EEF2, Eukaryotic translation elongation factor 2, Chlorocebus sabaeus

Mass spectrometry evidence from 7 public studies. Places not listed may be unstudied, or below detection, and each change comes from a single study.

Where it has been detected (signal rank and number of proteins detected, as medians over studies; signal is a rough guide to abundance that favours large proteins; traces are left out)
- COS-7 cells [rank 12 of 7900 (1 study)]
- Vero E6 cells [rank 22 of 5100 (2 studies, 18 to 25)]
- Vero E6 cells (Chlorocebus sabaeus with Severe acute respiratory syndrome coronavirus 2) [rank 24 of 2900 (6 studies, 12 to 47)]